# HSPBP1, HSPA (Hsp70) binding protein 1, Equus caballus

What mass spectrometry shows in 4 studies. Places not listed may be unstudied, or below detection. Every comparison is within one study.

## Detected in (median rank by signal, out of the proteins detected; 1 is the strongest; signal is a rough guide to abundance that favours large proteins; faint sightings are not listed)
myofibroblasts | #1300 of 3200 (1 study)
left ventricle | #2200 of 3600 (2 studies, 1800 to 2700)
left atrium | #2400 of 3800 (2 studies, 1900 to 2900)
right atrium | #2500 of 3900 (2 studies, 1900 to 3000)
right ventricle | #2800 of 4600 (1 study)
superficial digital flexor tendon | #3100 of 4600 (1 study)